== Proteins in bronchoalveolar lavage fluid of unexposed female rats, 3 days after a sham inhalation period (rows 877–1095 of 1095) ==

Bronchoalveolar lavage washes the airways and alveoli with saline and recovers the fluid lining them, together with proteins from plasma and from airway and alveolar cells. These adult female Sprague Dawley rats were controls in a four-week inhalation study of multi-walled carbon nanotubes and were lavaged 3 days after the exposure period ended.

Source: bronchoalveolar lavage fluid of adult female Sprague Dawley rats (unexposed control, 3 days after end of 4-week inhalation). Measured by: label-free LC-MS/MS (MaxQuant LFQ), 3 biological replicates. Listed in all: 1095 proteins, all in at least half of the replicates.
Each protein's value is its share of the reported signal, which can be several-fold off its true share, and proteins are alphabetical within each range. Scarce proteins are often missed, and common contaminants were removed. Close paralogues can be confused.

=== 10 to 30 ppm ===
{"Gene": "Acadm", "Description": "Medium-chain specific acyl-CoA dehydrogenase, mitochondrial"}
{"Gene": "Acss1", "Description": "Acetyl-coenzyme A synthetase"}
{"Gene": "Adh7", "Description": "All-trans-retinol dehydrogenase [NAD(+)] ADH7"}
{"Gene": "Adrm1", "Description": "Proteasomal ubiquitin receptor ADRM1"}
{"Gene": "Agrn", "Description": "Agrin"}
{"Gene": "Akap2", "Description": "A-kinase anchor protein 2"}
{"Gene": "Amy1a", "Description": "Alpha-amylase"}
{"Gene": "Apeh", "Description": "Acylamino-acid-releasing enzyme"}
{"Gene": "Aqp5", "Description": "Aquaporin-5"}
{"Gene": "Arsb", "Description": "Arylsulfatase B"}
{"Gene": "Bcat2", "Description": "Branched-chain-amino-acid aminotransferase, mitochondrial"}
{"Gene": "C1s", "Description": "Complement C1s subcomponent"}
{"Gene": "Cdc37", "Description": "Hsp90 co-chaperone Cdc37"}
{"Gene": "Cdv3", "Description": "Protein CDV3 homolog"}
{"Gene": "Cfl2", "Description": "Cofilin 2"}
{"Gene": "Cnn3", "Description": "Calponin-3"}
{"Gene": "Col3a1", "Description": "Collagen alpha-1(III) chain"}
{"Gene": "Cops2", "Description": "COP9 signalosome complex subunit 2"}
{"Gene": "Cops3", "Description": "COP9 signalosome complex subunit 3"}
{"Gene": "Cops4", "Description": "COP9 signalosome complex subunit 4"}
{"Gene": "Cops5", "Description": "COP9 signalosome complex subunit 5"}
{"Gene": "Crk", "Description": "Adapter molecule crk"}
{"Gene": "Cryl1", "Description": "Lambda-crystallin homolog"}
{"Gene": "Ctbp2", "Description": "C-terminal-binding protein 2"}
{"Gene": "Ctnna1", "Description": "Catenin alpha-1"}
{"Gene": "D3ZPL2", "Description": ""}
{"Gene": "Ddx3y", "Description": ""}
{"Gene": "Dhx15", "Description": "RNA helicase"}
{"Gene": "Dlg1", "Description": "Disks large homolog 1"}
{"Gene": "Dnaaf5", "Description": "Dynein, axonemal, assembly factor 5"}
{"Gene": "Dnaja1", "Description": "DnaJ homolog subfamily A member 1"}
{"Gene": "Dnajb4", "Description": "DnaJ heat shock protein family (Hsp40) member B4"}
{"Gene": "Dnali1", "Description": "Axonemal dynein light intermediate polypeptide 1"}
{"Gene": "Dpp4", "Description": "Dipeptidyl peptidase 4"}
{"Gene": "Dpp7", "Description": "Dipeptidyl peptidase 2"}
{"Gene": "Dpy30", "Description": "Protein dpy-30 homolog"}
{"Gene": "Dync1i2", "Description": "Cytoplasmic dynein 1 intermediate chain 2"}
{"Gene": "Dync1li2", "Description": "Cytoplasmic dynein 1 light intermediate chain 2"}
{"Gene": "Ehd4", "Description": "EH-domain containing 4"}
{"Gene": "Eif2s2", "Description": ""}
{"Gene": "Eif2s3", "Description": "Eukaryotic translation initiation factor 2 subunit 3, X-linked"}
{"Gene": "Eif3f", "Description": "Eukaryotic translation initiation factor 3 subunit F"}
{"Gene": "Eif4b", "Description": "Eukaryotic translation initiation factor 4B"}
{"Gene": "Eif4g1", "Description": "Eukaryotic translation initiation factor 4 gamma 1"}
{"Gene": "Eps8l1", "Description": "Epidermal growth factor receptor kinase substrate 8-like protein 1"}
{"Gene": "Erap1", "Description": "Endoplasmic reticulum aminopeptidase 1"}
{"Gene": "Erh", "Description": "Enhancer of rudimentary homolog"}
{"Gene": "Erich5", "Description": "Glutamate-rich 5"}
{"Gene": "Etf1", "Description": "Eukaryotic peptide chain release factor subunit 1"}
{"Gene": "Fah", "Description": "Fumarylacetoacetase"}
{"Gene": "Fbln1", "Description": "Fibulin-1"}
{"Gene": "Fh", "Description": "Fumarate hydratase, mitochondrial"}
{"Gene": "Fis1", "Description": "Mitochondrial fission 1 protein"}
{"Gene": "Fkbp1a", "Description": "Peptidyl-prolyl cis-trans isomerase FKBP1A"}
{"Gene": "Galns", "Description": "N-acetylgalactosamine-6-sulfatase"}
{"Gene": "Gart", "Description": "Trifunctional purine biosynthetic protein adenosine-3"}
{"Gene": "Gclm", "Description": "Glutamate--cysteine ligase regulatory subunit"}
{"Gene": "Get3", "Description": "ATPase Get3"}
{"Gene": "Gla", "Description": "Alpha-galactosidase"}
{"Gene": "Gmds", "Description": "GDP-mannose 4,6 dehydratase"}
{"Gene": "Gmfb", "Description": "Glia maturation factor beta"}
{"Gene": "Gns", "Description": "N-acetylglucosamine-6-sulfatase"}
{"Gene": "Gps1", "Description": "COP9 signalosome complex subunit 1"}
{"Gene": "Gpt", "Description": "Alanine aminotransferase 1"}
{"Gene": "Gpx3", "Description": "Glutathione peroxidase 3"}
{"Gene": "Gstm5", "Description": "Glutathione S-transferase Mu 5"}
{"Gene": "Gstt1", "Description": "Glutathione S-transferase theta-1"}
{"Gene": "Hagh", "Description": "Hydroxyacylglutathione hydrolase, mitochondrial"}
{"Gene": "Hddc3", "Description": "Guanosine-3',5'-bis(diphosphate) 3'-pyrophosphohydrolase MESH1"}
{"Gene": "Hgfac", "Description": "Hepatocyte growth factor activator serine protease"}
{"Gene": "Hint2", "Description": "Histidine triad nucleotide binding protein 2"}
{"Gene": "Hpcal1/Hpca", "Description": "Hippocalcin-like protein 1"}
{"Gene": "Hps5", "Description": "Serum amyloid A protein"}
{"Gene": "Hsd17b10", "Description": "3-hydroxyacyl-CoA dehydrogenase type-2"}
{"Gene": "Idi1", "Description": "Isopentenyl-diphosphate Delta-isomerase 1"}
{"Gene": "Ift27", "Description": "Intraflagellar transport 27"}
{"Gene": "Ift74", "Description": "Intraflagellar transport 74"}
{"Gene": "Inmt", "Description": "Indolethylamine N-methyltransferase"}
{"Gene": "Inpp1", "Description": ""}
{"Gene": "Ist1", "Description": "IST1 homolog"}
{"Gene": "Lrba", "Description": ""}
{"Gene": "Lsm8", "Description": ""}
{"Gene": "Lsr", "Description": "Lipolysis-stimulated lipoprotein receptor"}
{"Gene": "Map1b", "Description": "Microtubule-associated protein 1B"}
{"Gene": "Mylk", "Description": "Myosin light chain kinase, smooth muscle"}
{"Gene": "Ndrg1", "Description": "Protein NDRG1"}
{"Gene": "Neo1", "Description": "Neogenin"}
{"Gene": "Nln", "Description": "Neurolysin, mitochondrial"}
{"Gene": "Nudt5", "Description": "ADP-sugar pyrophosphatase"}
{"Gene": "Oat", "Description": "Ornithine aminotransferase, mitochondrial"}
{"Gene": "Ogdh", "Description": "2-oxoglutarate dehydrogenase complex component E1"}
{"Gene": "P01805", "Description": "Ig heavy chain V region IR2"}
{"Gene": "Pafah1b3", "Description": "Platelet-activating factor acetylhydrolase IB subunit alpha1"}
{"Gene": "Pam", "Description": "Peptidylglycine alpha-amidating monooxygenase"}
{"Gene": "Pdap1", "Description": "28 kDa heat- and acid-stable phosphoprotein"}
{"Gene": "Pepd", "Description": "Xaa-Pro dipeptidase"}
{"Gene": "Pgm2", "Description": "Phosphoglucomutase 2"}
{"Gene": "Plec", "Description": "Plectin"}
{"Gene": "Pltp", "Description": "Phospholipid transfer protein"}
{"Gene": "Plxnb2", "Description": "Plexin B2"}
{"Gene": "Pon3", "Description": "Serum paraoxonase/lactonase 3"}
{"Gene": "Ppm1g", "Description": "Protein phosphatase 1G"}
{"Gene": "Ppp2cb/Ppp2ca", "Description": "Serine/threonine-protein phosphatase 2A catalytic subunit beta isoform"}
{"Gene": "Prkar1a", "Description": "cAMP-dependent protein kinase type I-alpha regulatory subunit"}
{"Gene": "Prkar2a", "Description": "cAMP-dependent protein kinase type II-alpha regulatory subunit"}
{"Gene": "Prpf19", "Description": "Pre-mRNA-processing factor 19"}
{"Gene": "Prps1", "Description": "Ribose-phosphate pyrophosphokinase 1"}
{"Gene": "Prss8", "Description": "Prostasin"}
{"Gene": "Psmb10", "Description": "Proteasome subunit beta type-10"}
{"Gene": "Psmc1", "Description": "26S proteasome regulatory subunit 4"}
{"Gene": "Psmc4", "Description": "26S proteasome regulatory subunit 6B"}
{"Gene": "Psmc5", "Description": "26S proteasome regulatory subunit 8"}
{"Gene": "Psmd1", "Description": "26S proteasome non-ATPase regulatory subunit 1"}
{"Gene": "Psmd12", "Description": "26S proteasome non-ATPase regulatory subunit 12"}
{"Gene": "Psmd3", "Description": ""}
{"Gene": "Psmd4", "Description": ""}
{"Gene": "Ptk7", "Description": ""}
{"Gene": "Ptpn11", "Description": "Tyrosine-protein phosphatase non-receptor type 11"}
{"Gene": "Puf60", "Description": "Poly(U)-binding-splicing factor PUF60"}
{"Gene": "Qars1", "Description": "Glutamine--tRNA ligase"}
{"Gene": "Rac1", "Description": "Ras-related C3 botulinum toxin substrate 1"}
{"Gene": "Rcc2", "Description": "Protein RCC2"}
{"Gene": "Rcn1", "Description": "Reticulocalbin-1"}
{"Gene": "Rpl10a", "Description": "Large ribosomal subunit protein uL1"}
{"Gene": "Rpl18a", "Description": "Large ribosomal subunit protein eL20"}
{"Gene": "Rpl9", "Description": "Large ribosomal subunit protein uL6"}
{"Gene": "Rps24", "Description": "Small ribosomal subunit protein eS24"}
{"Gene": "Rps6", "Description": "Small ribosomal subunit protein eS6"}
{"Gene": "Rps7", "Description": "Small ribosomal subunit protein eS7"}
{"Gene": "Rtraf", "Description": "RNA transcription, translation and transport factor protein"}
{"Gene": "Sar1b", "Description": "Small COPII coat GTPase SAR1B"}
{"Gene": "Sbds", "Description": "Ribosome maturation protein SBDS"}
{"Gene": "Selenop", "Description": "Selenoprotein P"}
{"Gene": "Serpina10", "Description": "Protein Z-dependent protease inhibitor"}
{"Gene": "Serpinb5", "Description": "Serpin B5"}
{"Gene": "Sf3b3", "Description": "Splicing factor 3B subunit 3"}
{"Gene": "Sod3", "Description": "Extracellular superoxide dismutase [Cu-Zn]"}
{"Gene": "Spa17", "Description": "Sperm surface protein Sp17"}
{"Gene": "Spint1", "Description": "Kunitz-type protease inhibitor 1"}
{"Gene": "Stk24", "Description": "Serine/threonine-protein kinase 24"}
{"Gene": "Sult1a1", "Description": "Sulfotransferase 1A1"}
{"Gene": "Tcea1", "Description": "Transcription elongation factor A protein 1"}
{"Gene": "Tkfc", "Description": "Triokinase/FMN cyclase"}
{"Gene": "Tmod3", "Description": ""}
{"Gene": "Ttll12", "Description": "Tubulin tyrosine ligase like 12"}
{"Gene": "Uqcrc2", "Description": "Cytochrome b-c1 complex subunit 2, mitochondrial"}
{"Gene": "Vars1", "Description": "Valine--tRNA ligase"}
{"Gene": "Vasp", "Description": "Vasodilator-stimulated phosphoprotein"}
{"Gene": "Vil1", "Description": ""}
{"Gene": "Zyx", "Description": "Zyxin"}

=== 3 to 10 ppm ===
{"Gene name": "Aak1", "Protein name": "AP2-associated protein kinase 1"}
{"Gene name": "Aimp1", "Protein name": "Aminoacyl tRNA synthetase complex-interacting multifunctional protein 1"}
{"Gene name": "Aldh16a1", "Protein name": "Aldehyde dehydrogenase family 16 member A1"}
{"Gene name": "Atxn10", "Protein name": "Ataxin-10"}
{"Gene name": "Bag3", "Protein name": ""}
{"Gene name": "Baiap2l1", "Protein name": "BAR/IMD domain-containing adapter protein 2-like 1"}
{"Gene name": "Calu", "Protein name": "Calumenin"}
{"Gene name": "Chordc1", "Protein name": "Cysteine and histidine-rich domain-containing protein 1"}
{"Gene name": "Cnbp", "Protein name": "CCHC-type zinc finger nucleic acid binding protein"}
{"Gene name": "Col6a3", "Protein name": ""}
{"Gene name": "Coro7", "Protein name": "Coronin-7"}
{"Gene name": "Cox5a", "Protein name": "Cytochrome c oxidase subunit 5A, mitochondrial"}
{"Gene name": "Csde1", "Protein name": "Cold shock domain-containing protein E1"}
{"Gene name": "Ddah2", "Protein name": "Putative hydrolase DDAH2"}
{"Gene name": "Ddi2", "Protein name": "DNA-damage inducible protein 2"}
{"Gene name": "Dhx9", "Protein name": "RNA helicase"}
{"Gene name": "Dld", "Protein name": "Dihydrolipoyl dehydrogenase, mitochondrial"}
{"Gene name": "Dnajb1", "Protein name": "DnaJ heat shock protein family (Hsp40) member B1"}
{"Gene name": "Dnase2", "Protein name": "Deoxyribonuclease-2-alpha"}
{"Gene name": "Eif4a3", "Protein name": "Eukaryotic initiation factor 4A-III"}
{"Gene name": "Epb41l1", "Protein name": "Band 4.1-like protein 1"}
{"Gene name": "Eps15l1", "Protein name": "Epidermal growth factor receptor substrate 15-like 1"}
{"Gene name": "Faf1", "Protein name": "FAS-associated factor 1"}
{"Gene name": "Fam120a", "Protein name": "Family with sequence similarity 120 member A"}
{"Gene name": "G3bp1", "Protein name": "Ras GTPase-activating protein-binding protein 1"}
{"Gene name": "G6pc", "Protein name": ""}
{"Gene name": "Gale", "Protein name": "UDP-glucose 4-epimerase"}
{"Gene name": "Gmppb", "Protein name": ""}
{"Gene name": "Grpel1", "Protein name": "GrpE protein homolog 1, mitochondrial"}
{"Gene name": "H1-0", "Protein name": "Histone H1.0"}
{"Gene name": "Hdgfl3", "Protein name": "Hepatoma-derived growth factor-related protein 3"}
{"Gene name": "Hk1", "Protein name": "Hexokinase-1"}
{"Gene name": "Hspg2", "Protein name": ""}
{"Gene name": "Iars1", "Protein name": "Isoleucine--tRNA ligase, cytoplasmic"}
{"Gene name": "Kyat1", "Protein name": "Kynurenine--oxoglutarate transaminase 1"}
{"Gene name": "Lmnb1", "Protein name": "Lamin-B1"}
{"Gene name": "Lsp1", "Protein name": "Lymphocyte specific 1, isoform CRA_a"}
{"Gene name": "Metap2", "Protein name": "Methionine aminopeptidase 2"}
{"Gene name": "Nectin2", "Protein name": "Nectin cell adhesion molecule 2"}
{"Gene name": "Nme5", "Protein name": "Nucleoside diphosphate kinase homolog 5"}
{"Gene name": "Nt5c", "Protein name": "5', 3'-nucleotidase, cytosolic"}
{"Gene name": "Odad4", "Protein name": "Outer dynein arm-docking complex subunit 4"}
{"Gene name": "Osgep", "Protein name": "tRNA N6-adenosine threonylcarbamoyltransferase"}
{"Gene name": "Paics", "Protein name": "Bifunctional phosphoribosylaminoimidazole carboxylase/phosphoribosylaminoimidazole succinocarboxamide synthetase"}
{"Gene name": "Pcnp", "Protein name": "PEST proteolytic signal-containing nuclear protein"}
{"Gene name": "Pdxdc1", "Protein name": "Pyridoxal-dependent decarboxylase domain-containing protein 1"}
{"Gene name": "Pfdn4", "Protein name": "Prefoldin subunit 4"}
{"Gene name": "Plbd2", "Protein name": "Putative phospholipase B-like 2"}
{"Gene name": "Ppp1r12a", "Protein name": "Protein phosphatase 1 regulatory subunit 12A"}
{"Gene name": "Ppp1r2", "Protein name": "Protein phosphatase inhibitor 2"}
{"Gene name": "Ppp6c", "Protein name": "Serine/threonine-protein phosphatase 6 catalytic subunit"}
{"Gene name": "Pter", "Protein name": "N-acetyltaurine hydrolase"}
{"Gene name": "Rab14", "Protein name": "Ras-related protein Rab-14"}
{"Gene name": "Ro60", "Protein name": "RNA-binding protein RO60"}
{"Gene name": "Rpl28", "Protein name": "Large ribosomal subunit protein eL28"}
{"Gene name": "Rps10", "Protein name": "Small ribosomal subunit protein eS10"}
{"Gene name": "Snrpa1", "Protein name": "Small nuclear ribonucleoprotein polypeptide A'"}
{"Gene name": "Spr", "Protein name": "Sepiapterin reductase"}
{"Gene name": "Strap", "Protein name": "Serine-threonine kinase receptor-associated protein"}
{"Gene name": "Stx7", "Protein name": "Syntaxin-7"}
{"Gene name": "Thbs1", "Protein name": ""}
{"Gene name": "Tjp2", "Protein name": "Tight junction protein 2"}
{"Gene name": "Tmem132a", "Protein name": "Transmembrane protein 132A"}
{"Gene name": "Uap1l1", "Protein name": "UDP-N-acetylhexosamine pyrophosphorylase-like protein 1"}
{"Gene name": "Vamp3/Vamp2", "Protein name": "Vesicle-associated membrane protein 3"}
{"Gene name": "Vps26a", "Protein name": "Vacuolar protein sorting-associated protein 26A"}
{"Gene name": "Wasf2", "Protein name": ""}
{"Gene name": "Ythdf3", "Protein name": "YTH domain-containing family protein"}

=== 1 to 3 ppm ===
{"Gene": "Sec14l2", "Protein name": "SEC14-like protein 2"}